Mus musculus Ttll1 Polyglutamylase complex subunit TTLL1

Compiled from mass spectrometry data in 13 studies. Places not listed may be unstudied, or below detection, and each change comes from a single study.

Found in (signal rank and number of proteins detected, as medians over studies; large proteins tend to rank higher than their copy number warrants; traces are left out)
* thalamus	no. 4800 of 8800 (1 study)
* primary neurons	no. 5000 of 9200 (1 study)
* striatum	no. 4900 of 8800 (1 study)
* cerebral cortex	no. 4900 of 8600 (1 study)
* testis	no. 5000 of 8400 (1 study)
* round spermatids	no. 4700 of 7000 (1 study)
* brain	no. 5600 of 9400 (3 studies, 3300 to 5800)
* cortical neurons	no. 5100 of 7700 (2 studies, 4300 to 5900)
* dorsal root ganglion	no. 6200 of 8800 (2 studies, 5500 to 6800)

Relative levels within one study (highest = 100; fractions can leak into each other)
* brain 100, kidney 29, liver 25

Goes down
* sorted male germ cells from mouse testis | zygotene vs leptotene spermatocytes | 2× (n=3)

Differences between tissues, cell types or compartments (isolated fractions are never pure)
* Mus musculus | kidney vs brain | 3.5× lower (n=2)
* Mus musculus | liver vs brain | 4.1× lower (n=2)